Endogenous peptides in skimmed human breast milk, grouped by parent protein

Skimmed breast milk from mothers in a birth cohort was treated with trichloroacetic acid to precipitate intact proteins. The naturally occurring peptides left in solution were analysed by mass spectrometry without prior enzymatic digestion. Each row is a source protein, scored by the summed signal of the peptides traced back to it. These peptides come from proteolysis already taking place in milk by enzymes such as plasmin, cathepsins and aminopeptidases.

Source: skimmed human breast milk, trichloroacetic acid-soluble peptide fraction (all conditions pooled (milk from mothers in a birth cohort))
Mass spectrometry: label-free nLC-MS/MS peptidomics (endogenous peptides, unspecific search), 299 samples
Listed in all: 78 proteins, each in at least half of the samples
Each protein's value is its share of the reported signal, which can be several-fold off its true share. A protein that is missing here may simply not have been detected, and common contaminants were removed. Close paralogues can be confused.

symbol	description	share (ppm)	seen_in
CSN2	Beta-casein	660000	299/299
CSN1S1	Alpha-S1-casein	110000	299/299
PIGR	Polymeric immunoglobulin receptor	76000	299/299
BTN1A1	Butyrophilin subfamily 1 member A1	54000	299/299
SPP1	Osteopontin	23000	299/299
PLIN2	Perilipin-2	14000	299/299
MUC1	Mucin-1	12000	299/299
CEL	Bile salt-activated lipase	10000	299/299
MRC1	Macrophage mannose receptor 1	6600	299/299
FGA	Fibrinogen alpha chain	5200	299/299
C4B/C4A	Complement C4-B	3700	298/299
CSN3	Kappa-casein	2900	299/299
PTHLH	Parathyroid hormone-related protein	2200	299/299
PLIN3	Perilipin-3	1900	299/299
RDX	Radixin	1300	295/299
SDC2	Syndecan-2	1000	299/299
PODXL	Podocalyxin	730	297/299
CHRDL2	Chordin-like protein 2	530	298/299
EEF1A1P5/EEF1A1	Putative elongation factor 1-alpha-like 3	500	299/299
HSP90AB1	Heat shock protein HSP 90-beta	500	278/299
VAT1	Synaptic vesicle membrane protein VAT-1 homolog	450	295/299
FGFBP1	Fibroblast growth factor-binding protein 1	410	289/299
FGG	Fibrinogen gamma chain	390	293/299
CLU	Clusterin	320	295/299
GFPT1	Glutamine--fructose-6-phosphate aminotransferase [isomerizing] 1	300	296/299
XDH	Xanthine dehydrogenase/oxidase	290	279/299
SAA1	Serum amyloid A-1 protein	260	287/299
ACTB	Actin, cytoplasmic 1	260	299/299
LPL	Lipoprotein lipase	260	295/299
GPRC5B	G-protein coupled receptor family C group 5 member B	250	292/299
QSOX1	Sulfhydryl oxidase 1	240	295/299
SNAP23	Synaptosomal-associated protein 23	230	292/299
FASN	Fatty acid synthase	230	296/299
YKT6	Synaptobrevin homolog YKT6	210	278/299
SDC4	Syndecan-4	200	298/299
APOE	Apolipoprotein E	200	295/299
APOA1	Apolipoprotein A-I	190	298/299
SIRPA	Tyrosine-protein phosphatase non-receptor type substrate 1	160	288/299
SORT1	Sortilin	150	277/299
LPO	Lactoperoxidase	140	277/299
EZR	Ezrin	130	279/299
YWHAE	14-3-3 protein epsilon	110	262/299
SORL1	Sortilin-related receptor	110	252/299
F2	Prothrombin	110	276/299
MARCKS	Myristoylated alanine-rich C-kinase substrate	92	296/299
PLG	Plasminogen	86	286/299
LSR	Lipolysis-stimulated lipoprotein receptor	80	272/299
CFL1	Cofilin-1	75	286/299
DDR1	Epithelial discoidin domain-containing receptor 1	69	181/299
HSPB1	Heat shock protein beta-1	51	267/299
HSP90AA1	Heat shock protein HSP 90-alpha	50	281/299
SOSTDC1	Sclerostin domain-containing protein 1	49	274/299
NHERF1	Na(+)/H(+) exchange regulatory cofactor NHE-RF1	42	253/299
PTPRF	Receptor-type tyrosine-protein phosphatase F	39	238/299
FGB	Fibrinogen beta chain	38	241/299
NUCB2	Nucleobindin-2	35	244/299
CD81	CD81 antigen	30	227/299
ALDOA	Fructose-bisphosphate aldolase A	29	256/299
HAPLN3	Hyaluronan and proteoglycan link protein 3	26	164/299
OS9	Protein OS-9	21	259/299
APOC3	Apolipoprotein C-III	21	257/299
PSAP	Prosaposin	20	184/299
STC1	Stanniocalcin-1	19	241/299
SDCBP	Syntenin-1	16	223/299
STX3	Syntaxin-3	12	205/299
RPL7A	Large ribosomal subunit protein eL8	12	221/299
SFRP1	Secreted frizzled-related protein 1	11	156/299
APOA4	Apolipoprotein A-IV	9.4	154/299
C3	Complement C3	7.5	159/299
EPHA7	Ephrin type-A receptor 7	7	159/299
SSR1	Translocon-associated protein subunit alpha	7	191/299
RAB1A	Ras-related protein Rab-1A	6.4	242/299
IGFBP2	Insulin-like growth factor-binding protein 2	5.7	182/299
DPYSL2	Dihydropyrimidinase-related protein 2	5.4	189/299
WARS1	Tryptophan--tRNA ligase, cytoplasmic	5	170/299
APOA2	Apolipoprotein A-II	4.6	155/299
AHSG	Alpha-2-HS-glycoprotein	4.4	153/299
FABP3	Fatty acid-binding protein, heart	2.6	171/299

Beta-casein gives most of the peptide signal, well ahead of alpha-S1-casein, which matches the known preference of milk proteases for beta-casein. Milk fat globule membrane proteins such as butyrophilin, perilipin-2 and mucin-1 also release many peptides, as do blood-derived proteins such as fibrinogen alpha chain and complement C4. A protein's rank reflects how much peptide it sheds, not its abundance in milk; kappa-casein, for instance, ranks low here.